# Cpr11A (Cuticular protein 11A), Drosophila melanogaster [Q9VYM5]

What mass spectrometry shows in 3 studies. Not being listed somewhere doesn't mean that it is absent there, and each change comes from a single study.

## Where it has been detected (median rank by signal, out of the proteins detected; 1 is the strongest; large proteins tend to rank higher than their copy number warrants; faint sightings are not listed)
- prepupa  #1500 of 6900 (1 study)
- larva  #1800 of 5100 (2 studies, 1000 to 2700)
- head  #2600 of 5300 (1 study)

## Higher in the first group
- whole third instar Drosophila melanogaster larvae | heterozygous dilp1 mutation vs mtDNA mutator alone | 1.7-fold (n=4)
- whole third instar Drosophila melanogaster larvae | heterozygous tim14 mutation vs mtDNA mutator alone | 2.1-fold (n=4)